== Klk1b27 (Kallikrein 1-related peptidase b27) in Mus musculus ==

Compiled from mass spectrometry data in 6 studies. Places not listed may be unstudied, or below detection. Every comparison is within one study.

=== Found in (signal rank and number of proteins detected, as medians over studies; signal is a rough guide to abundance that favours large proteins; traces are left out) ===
- submandibular gland [no. 4 of 3600 (1 study)]
- feces (microbial community with Mus musculus) [no. 71 of 310 (1 study)]
- saliva [no. 260 of 2700 (1 study)]
- oral lavage [no. 120 of 200 (1 study)]
- urine [no. 250 of 520 (2 studies, 170 to 330)]